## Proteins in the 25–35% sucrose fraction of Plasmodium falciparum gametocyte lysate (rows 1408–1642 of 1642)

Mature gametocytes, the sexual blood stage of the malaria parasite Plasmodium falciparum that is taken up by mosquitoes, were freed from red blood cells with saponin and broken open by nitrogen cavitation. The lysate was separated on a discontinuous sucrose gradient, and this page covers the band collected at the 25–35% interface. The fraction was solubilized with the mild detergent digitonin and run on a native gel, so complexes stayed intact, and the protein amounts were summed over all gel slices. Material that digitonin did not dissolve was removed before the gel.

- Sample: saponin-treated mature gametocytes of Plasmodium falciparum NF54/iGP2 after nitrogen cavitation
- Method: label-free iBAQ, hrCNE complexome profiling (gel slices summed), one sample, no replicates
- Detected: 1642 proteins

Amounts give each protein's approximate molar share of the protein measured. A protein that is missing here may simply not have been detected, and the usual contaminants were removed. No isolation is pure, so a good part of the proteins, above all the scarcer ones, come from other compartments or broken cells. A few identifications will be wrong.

| rank | gene | description | abundance (ppm) |
| --- | --- | --- | --- |
| 1408 | PF3D7_1230700 | Protein transport protein SEC13 | 3.3 |
| 1409 | PF3D7_0514600 | Ribose-5-phosphate isomerase | 3.3 |
| 1410 | PF3D7_1422700 | Glutamic acid-rich protein | 3.3 |
| 1411 | PF3D7_0934700 | UBX domain-containing protein, putative | 3.2 |
| 1412 | PF3D7_0312300 | 26S proteasome regulatory subunit RPN12, putative | 3.2 |
| 1413 | CSP | Circumsporozoite protein | 3.2 |
| 1414 | PF3D7_0928900 | Guanylate kinase | 3.1 |
| 1415 | PF3D7_1234800 | Splicing factor 3B subunit 3, putative | 3.1 |
| 1416 | PF3D7_1021900 | PHAX domain-containing protein, putative | 3.1 |
| 1417 | PF3D7_0936300 | Ring-exported protein 3 | 3.1 |
| 1418 | PF3D7_0820500 | Protein transport protein YIF1, putative | 3.1 |
| 1419 | PF3D7_1205500 | E3 ubiquitin-protein ligase CHFR | 3.1 |
| 1420 | PF3D7_0726500 | Ubiquitin carboxyl-terminal hydrolase, putative | 3 |
| 1421 | PF3D7_1447700 | Phospholipid/glycerol acyltransferase domain-containing protein | 3 |
| 1422 | PF3D7_0915200 | Ribonuclease H2 subunit C, putative | 3 |
| 1423 | PF3D7_1420400 | Glycine--tRNA ligase | 3 |
| 1424 | PF3D7_1002700 | Uncharacterized protein | 2.9 |
| 1425 | PF3D7_1458300 | Uncharacterized protein | 2.9 |
| 1426 | PF3D7_0710100 | Uncharacterized protein | 2.9 |
| 1427 | PF3D7_0716300 | CCAAT-box DNA binding protein subunit B | 2.9 |
| 1428 | PF3D7_1468900 | Zinc finger protein, putative | 2.9 |
| 1429 | PF3D7_0302900 | Exportin-1, putative | 2.8 |
| 1430 | tufA | Elongation factor Tu, apicoplast | 2.8 |
| 1431 | PF3D7_0618000 | CCAAT-box DNA binding protein subunit B | 2.7 |
| 1432 | PF3D7_0501400 | Interspersed repeat antigen | 2.7 |
| 1433 | PF3D7_1234900 | CHCH domain-containing protein | 2.7 |
| 1434 | PF3D7_0627800 | Acetyl-CoA synthetase, putative | 2.7 |
| 1435 | PF3D7_0926700 | Glutamine-dependent NAD(+) synthetase, putative | 2.7 |
| 1436 | PF3D7_1126700 | Autophagy-related protein 23, putative | 2.7 |
| 1437 | PF3D7_1406200 | Transcription elongation factor SPT6, putative | 2.7 |
| 1438 | PF3D7_1314100 | Uncharacterized protein | 2.6 |
| 1439 | PF3D7_1233400 | Uncharacterized protein | 2.6 |
| 1440 | PF3D7_1111100 | Replication factor C subunit 5, putative | 2.6 |
| 1441 | PF3D7_0318200 | DNA-directed RNA polymerase subunit | 2.6 |
| 1442 | PF3D7_1347700 | Ethanolamine-phosphate cytidylyltransferase | 2.6 |
| 1443 | PF3D7_1364800 | DNA-directed RNA polymerases I, II, and III subunit RPABC1, putative | 2.6 |
| 1444 | PF3D7_0308600 | Pre-mRNA-processing factor 19 | 2.6 |
| 1445 | PF3D7_1246300 | Clathrin adaptor domain-containing protein, putative | 2.6 |
| 1446 | PF3D7_1207400 | Uncharacterized protein | 2.5 |
| 1447 | PF3D7_1352000 | GTP-binding protein, putative | 2.5 |
| 1448 | PF3D7_0307400 | ATP-dependent Clp protease proteolytic subunit | 2.5 |
| 1449 | PF3D7_0318900 | DUF1682 domain-containing protein | 2.5 |
| 1450 | PF3D7_0816400 | EF-hand calcium-binding domain-containing protein, putative | 2.5 |
| 1451 | PF3D7_0813400 | Uncharacterized protein | 2.4 |
| 1452 | PF3D7_1339900 | ABC transporter B family member 5, putative | 2.4 |
| 1453 | PF3D7_0806300 | Ferlin-like protein, putative | 2.4 |
| 1454 | PF3D7_0831000 | PRESAN domain-containing protein | 2.4 |
| 1455 | PF3D7_1420200 | Myosin-specific chaperone UNC, putative | 2.4 |
| 1456 | PF3D7_0112000 | TatD-like deoxyribonuclease | 2.4 |
| 1457 | PF3D7_1028400 | Ribosome production factor 2 homolog | 2.3 |
| 1458 | PF3D7_0807800 | 26S proteasome regulatory subunit RPN10, putative | 2.3 |
| 1459 | PFC0810c | Uncharacterized protein PFC0810c | 2.3 |
| 1460 | PF3D7_0719400 | Uncharacterized protein | 2.3 |
| 1461 | PF3D7_1136200 | Uncharacterized protein | 2.3 |
| 1462 | PF3D7_1469100 | SNARE protein | 2.3 |
| 1463 | PF3D7_1335900 | Thrombospondin-related anonymous protein | 2.3 |
| 1464 | PF3D7_1001900 | Pv-fam-h protein | 2.3 |
| 1465 | PF3D7_1212800 | Succinate dehydrogenase [ubiquinone] iron-sulfur subunit, mitochondrial | 2.3 |
| 1466 | PF3D7_1120500 | tRNA nucleotidyltransferase, putative | 2.2 |
| 1467 | PF3D7_0909400 | Exoribonuclease, putative | 2.2 |
| 1468 | MAL13P1.336 | Uncharacterized protein MAL13P1.336 | 2.2 |
| 1469 | PF3D7_0604500 | GYF domain-containing protein | 2.2 |
| 1470 | PF3D7_0507700 | Nuclear protein localization protein 4, putative | 2.1 |
| 1471 | PF3D7_1476300 | PRESAN domain-containing protein | 2.1 |
| 1472 | PF3D7_0315400 | Uncharacterized protein | 2.1 |
| 1473 | PF3D7_0812600 | Ubiquitin-conjugating enzyme E2, putative | 2.1 |
| 1474 | PF3D7_1463900 | EF-hand calcium-binding domain-containing protein, putative | 2.1 |
| 1475 | PF3D7_0415500 | Nuclear cap-binding protein subunit 2 | 2.1 |
| 1476 | DTD | D-aminoacyl-tRNA deacylase | 2 |
| 1477 | PF3D7_0725400 | Uncharacterized protein | 2 |
| 1478 | PF3D7_1460000 | Biotin--protein ligase 2 | 2 |
| 1479 | PF3D7_1200700 | Acyl-CoA synthetase | 2 |
| 1480 | PF3D7_0523600 | GINS subunit domain-containing protein | 2 |
| 1481 | PF3D7_0831300 | Plasmodium RESA N-terminal domain-containing protein | 1.9 |
| 1482 | PF3D7_1248600 | GPI transamidase component PIG-S | 1.9 |
| 1483 | PF3D7_1237800 | Ubiquitin-like modifier HUB1, putative | 1.9 |
| 1484 | PF3D7_1427300 | t-SNARE coiled-coil homology domain-containing protein | 1.9 |
| 1485 | PF3D7_1336800 | Nuclear movement protein, putative | 1.9 |
| 1486 | PF3D7_0904900 | Copper-transporting ATPase | 1.9 |
| 1487 | PF3D7_0104000 | Thrombospondin-related sporozoite protein | 1.9 |
| 1488 | PF3D7_1023900 | Chromodomain-helicase-DNA-binding protein 1 homolog, putative | 1.8 |
| 1489 | PF3D7_1414500 | Atypical protein kinase, ABC-1 family, putative | 1.8 |
| 1490 | PF3D7_1445700 | Uncharacterized protein | 1.8 |
| 1491 | PF3D7_1123100 | Calcium-dependent protein kinase 7 | 1.8 |
| 1492 | PF3D7_1369000 | Glycosylphosphatidylinositol anchor attachment 1 protein, putative | 1.8 |
| 1493 | PF3D7_0525400 | 7-helix-1 protein | 1.8 |
| 1494 | PF3D7_1401600 | PRESAN domain-containing protein | 1.7 |
| 1495 | PF3D7_1025300 | Aspartyl protease | 1.7 |
| 1496 | PF3D7_0603500 | Cation/H+ antiporter | 1.7 |
| 1497 | PF3D7_0905000 | Thioredoxin-like protein | 1.7 |
| 1498 | PF3D7_1038400 | Gametocyte-specific protein | 1.7 |
| 1499 | PF3D7_1472900 | Dihydroorotase | 1.7 |
| 1500 | PF3D7_1007800 | Uncharacterized protein | 1.7 |
| 1501 | PF3D7_1021700 | Chorein N-terminal domain-containing protein | 1.7 |
| 1502 | PF3D7_1419200 | Thioredoxin-like protein, putative | 1.7 |
| 1503 | PF3D7_0407200 | Aminoacyl-tRNA hydrolase | 1.7 |
| 1504 | PF3D7_1435300 | Glutamate synthase (NADH) | 1.7 |
| 1505 | PF3D7_0927900 | Phosphatidylserine decarboxylase proenzyme | 1.7 |
| 1506 | PF3D7_1237000 | SUMO-activating enzyme subunit | 1.6 |
| 1507 | PF3D7_0919800 | TLD domain-containing protein | 1.6 |
| 1508 | PF3D7_0803600.1 | GRAM domain-containing protein | 1.6 |
| 1509 | PF3D7_1305000 | MCL1 domain-containing protein, putative | 1.6 |
| 1510 | PF3D7_1136000 | Uncharacterized protein | 1.6 |
| 1511 | PF3D7_0903400 | ATP-dependent RNA helicase DDX60, putative | 1.6 |
| 1512 | PF3D7_1459000 | ATP-dependent RNA helicase DBP5 | 1.6 |
| 1513 | PF3D7_1239600 | Hydroxyethylthiazole kinase | 1.6 |
| 1514 | PF3D7_1304200.2 | Magnesium transporter | 1.6 |
| 1515 | PF3D7_0804900 | GTPase-activating protein, putative | 1.5 |
| 1516 | PF3D7_0804800 | Peptidyl-prolyl cis-trans isomerase | 1.5 |
| 1517 | PF3D7_1122400 | Uncharacterized protein | 1.5 |
| 1518 | PF3D7_0220800 | Cytoadherence linked asexual protein 2 | 1.5 |
| 1519 | PF3D7_0605600 | Nucleoside diphosphate kinase, putative | 1.5 |
| 1520 | PF3D7_0909700 | FHA domain protein, putative | 1.5 |
| 1521 | PF3D7_0413500 | Phosphoglucomutase-2 | 1.5 |
| 1522 | PF3D7_1010100 | PI31 domain-containing protein, putative | 1.4 |
| 1523 | PF3D7_1408700 | ubiquitinyl hydrolase 1 | 1.4 |
| 1524 | PF3D7_0704300 | Uncharacterized protein | 1.4 |
| 1525 | PF3D7_1219900 | Ribulose-phosphate 3-epimerase | 1.4 |
| 1526 | PF3D7_0408700 | Perforin-like protein 1 | 1.4 |
| 1527 | MAL8P1.31 | Anamorsin homolog | 1.4 |
| 1528 | PF3D7_0616300 | Uncharacterized protein | 1.4 |
| 1529 | PF3D7_0920700 | CRAL/TRIO domain-containing protein, putative | 1.4 |
| 1530 | PF3D7_1470700 | Asparagine-rich protein | 1.3 |
| 1531 | PF3D7_0313800 | Uncharacterized protein | 1.3 |
| 1532 | PF3D7_0727500 | mTERF domain-containing protein, putative | 1.3 |
| 1533 | PF3D7_0822800 | U5 small nuclear ribonucleoprotein 40 kDa protein, putative | 1.3 |
| 1534 | PF3D7_1447400 | Uncharacterized protein | 1.3 |
| 1535 | PF3D7_0911800 | Uncharacterized protein | 1.3 |
| 1536 | PF3D7_0218000 | Replication factor C subunit 2, putative | 1.2 |
| 1537 | PF3D7_0309300 | N2227-like protein, putative | 1.2 |
| 1538 | PF3D7_1112400 | Nucleic acid binding protein, putative | 1.2 |
| 1539 | PF3D7_1244100 | N-alpha-acetyltransferase 15, NatA auxiliary subunit, putative | 1.2 |
| 1540 | PF3D7_1369400 | Uncharacterized protein | 1.2 |
| 1541 | PF3D7_0610900 | Transcription elongation factor SPT5, putative | 1.1 |
| 1542 | PF3D7_1436900 | Bis(5-adenosyl)-triphosphatase | 1.1 |
| 1543 | PF3D7_1476800 | Lysophospholipase, putative | 1.1 |
| 1544 | PF3D7_1423300 | Serine/threonine-protein phosphatase | 1.1 |
| 1545 | PF3D7_1452800 | Uncharacterized protein | 1.1 |
| 1546 | PF3D7_1409000 | WD repeat-containing protein, putative | 1.1 |
| 1547 | PF3D7_1135100 | Protein phosphatase PPM8, putative | 1 |
| 1548 | PF52 | Sporozoite surface protein P36p | 1 |
| 1549 | PF3D7_1440800 | Major facilitator superfamily domain-containing protein, putative | 1 |
| 1550 | PF3D7_0214800 | Uncharacterized protein | 1 |
| 1551 | PF3D7_1476700 | Lysophospholipase, putative | 1 |
| 1552 | PF3D7_0209200 | Exosome complex component MTR3, putative | 1 |
| 1553 | DXR | 1-deoxy-D-xylulose 5-phosphate reductoisomerase, apicoplastic | 1 |
| 1554 | PF3D7_0521700 | DEAD box protein 1 | 1 |
| 1555 | PF3D7_1241200 | Uncharacterized protein | 0.99 |
| 1556 | PF3D7_0630600 | DUF4205 domain-containing protein | 0.99 |
| 1557 | PF3D7_1412100 | Mini-chromosome maintenance complex-binding protein, putative | 0.97 |
| 1558 | PF3D7_0405400 | Pre-mRNA-processing-splicing factor 8, putative | 0.96 |
| 1559 | FP1 | Falcipain-1 | 0.92 |
| 1560 | PF3D7_1307200 | DnaJ protein, putative | 0.91 |
| 1561 | PF3D7_1239200 | AP2 domain transcription factor, putative | 0.91 |
| 1562 | PF3D7_1131500 | Uncharacterized protein | 0.89 |
| 1563 | PF3D7_1146000 | Ribosome assembly protein 4, putative | 0.89 |
| 1564 | SufD | Iron-sulfur cluster assembly protein SufD | 0.88 |
| 1565 | PF3D7_0822100 | Mediator of RNA polymerase II transcription subunit 7 | 0.88 |
| 1566 | PF3D7_1119600 | ATP-dependent zinc metalloprotease FTSH, putative | 0.87 |
| 1567 | PF3D7_0922100 | Ubiquitin-like protein, putative | 0.85 |
| 1568 | PF3D7_0704600 | E3 ubiquitin-protein ligase | 0.84 |
| 1569 | PF3D7_0210900 | Uncharacterized protein | 0.83 |
| 1570 | PF3D7_0410900 | Uncharacterized protein | 0.8 |
| 1571 | PF3D7_0323100 | Rab-GAP TBC domain-containing protein | 0.77 |
| 1572 | PF3D7_1009000 | Diphthine methyl ester synthase | 0.76 |
| 1573 | PF3D7_1433500 | DNA topoisomerase 2 | 0.75 |
| 1574 | PF3D7_1306900 | U1 small nuclear ribonucleoprotein A, putative | 0.72 |
| 1575 | PF3D7_1315300 | Uncharacterized protein | 0.71 |
| 1576 | PF13_0277 | Uncharacterized protein PF13_0277 | 0.71 |
| 1577 | PF3D7_1006700 | Uncharacterized protein | 0.69 |
| 1578 | PF3D7_0417300 | LETM1-like protein, putative | 0.68 |
| 1579 | PF3D7_1344300 | Zinc finger protein, putative | 0.68 |
| 1580 | PF3D7_0703700 | Uncharacterized protein | 0.67 |
| 1581 | PF3D7_0923200 | Nitric oxide synthase, putative | 0.67 |
| 1582 | PF3D7_0623900 | Ribonuclease | 0.67 |
| 1583 | PF3D7_0823100 | RWD domain-containing protein, putative | 0.65 |
| 1584 | PF3D7_0408600 | Sporozoite invasion-associated protein 1 | 0.64 |
| 1585 | PF3D7_0910800 | Cytosolic Fe-S cluster assembly factor NBP35, putative | 0.63 |
| 1586 | PF3D7_0102500 | Erythrocyte binding antigen-181 | 0.62 |
| 1587 | PF3D7_0211500 | GAF domain-related protein, putative | 0.6 |
| 1588 | PF3D7_1348600 | Uncharacterized protein | 0.59 |
| 1589 | PF3D7_1301600 | Erythrocyte binding antigen-140 | 0.59 |
| 1590 | PF3D7_0206900.2 | Merozoite surface protein 5 | 0.57 |
| 1591 | PF3D7_1427500 | DNA mismatch repair protein MSH2, putative | 0.57 |
| 1592 | PF3D7_0612900 | Nucleolar GTP-binding protein 1 | 0.54 |
| 1593 | PF3D7_0507600 | Protein CAF40, putative | 0.53 |
| 1594 | PF3D7_1030600 | Probable tRNA N6-adenosine threonylcarbamoyltransferase | 0.5 |
| 1595 | PF3D7_0509400 | DNA-directed RNA polymerase | 0.5 |
| 1596 | PF3D7_1352400 | Uncharacterized protein | 0.5 |
| 1597 | PF3D7_0706500 | Uncharacterized protein | 0.47 |
| 1598 | PF3D7_1343300 | CDT1-like protein, putative | 0.46 |
| 1599 | PF3D7_1302600 | Deoxyhypusine hydroxylase | 0.45 |
| 1600 | PF3D7_1460900.1 | Apicoplast ribosomal protein S10, putative | 0.44 |
| 1601 | PF3D7_1369600 | Uncharacterized protein | 0.44 |
| 1602 | PF3D7_1233600 | Asparagine and aspartate rich protein 1 | 0.43 |
| 1603 | PF3D7_0505000 | MMS19-like protein, putative | 0.43 |
| 1604 | PF3D7_0802900 | Uncharacterized protein | 0.42 |
| 1605 | PF3D7_0422500 | Pre-mRNA-splicing helicase BRR2, putative | 0.41 |
| 1606 | PF3D7_1031200 | MORN repeat-containing protein 1 | 0.4 |
| 1607 | PF3D7_1324800 | Dihydrofolate synthase/folylpolyglutamate synthase | 0.4 |
| 1608 | PF3D7_1466100 | Serine/threonine-protein phosphatase | 0.39 |
| 1609 | PF3D7_0515000 | Pre-mRNA-splicing factor CWC2, putative | 0.39 |
| 1610 | PF3D7_0619200 | Uncharacterized protein | 0.36 |
| 1611 | PF3D7_0922900 | 3-oxoacyl-[acyl-carrier-protein] reductase | 0.35 |
| 1612 | PF3D7_1110100 | C2 domain-containing protein | 0.34 |
| 1613 | PF3D7_1115800 | Uncharacterized protein | 0.32 |
| 1614 | PF3D7_1237100 | Uncharacterized protein | 0.32 |
| 1615 | PF3D7_1348700 | Cilia- and flagella-associated protein 52 | 0.31 |
| 1616 | PF3D7_1144500 | SUMO-activating enzyme subunit 1 | 0.31 |
| 1617 | PF3D7_1237900 | Uncharacterized protein | 0.29 |
| 1618 | PF3D7_0515800 | BolA-like protein, putative | 0.29 |
| 1619 | PF3D7_0702300 | Sporozoite threonine and asparagine-rich protein | 0.28 |
| 1620 | PF3D7_1233700 | Homocysteine S-methyltransferase, putative | 0.27 |
| 1621 | PF3D7_1311400 | AP-1 complex subunit mu-1 | 0.26 |
| 1622 | PF3D7_1207500 | RNA-binding protein, putative | 0.26 |
| 1623 | PF3D7_0832200.1 | PRESAN domain-containing protein | 0.26 |
| 1624 | PF3D7_0812300 | Sporozoite surface protein 3, putative | 0.26 |
| 1625 | PF3D7_0401800 | PRESAN domain-containing protein | 0.25 |
| 1626 | PF3D7_1316600 | Choline-phosphate cytidylyltransferase | 0.25 |
| 1627 | PF3D7_1430100 | Serine/threonine-protein phosphatase 2A activator | 0.24 |
| 1628 | PF3D7_1201500 | GPN-loop GTPase 1 | 0.24 |
| 1629 | PF3D7_0212900 | Arginyl-tRNA--protein transferase | 0.24 |
| 1630 | PF3D7_0629400 | Polyadenylate-binding protein 3, putative | 0.23 |
| 1631 | PF3D7_1142700 | Methyltransferase, putative | 0.23 |
| 1632 | PF3D7_0219600 | Replication factor C subunit 1 | 0.2 |
| 1633 | PF3D7_1009200 | Ribonuclease, putative | 0.19 |
| 1634 | PF3D7_1474000 | Uncharacterized protein | 0.16 |
| 1635 | PF3D7_0801000 | PRESAN domain-containing protein | 0.15 |
| 1636 | PF3D7_0505400 | Uncharacterized protein | 0.14 |
| 1637 | PF3D7_1110400 | RNA-binding protein, putative | 0.13 |
| 1638 | PF3D7_1014100 | Merozoite surface protein MSA180 | 0.11 |
| 1639 | PF3D7_1306500 | MORN repeat protein, putative | 0.1 |
| 1640 | PF3D7_1004400 | RNA-binding protein, putative | 0.1 |
| 1641 | PF3D7_1322200 | TOG domain-containing protein | 0.088 |
| 1642 | PF3D7_0212500 | Uncharacterized protein | 0.057 |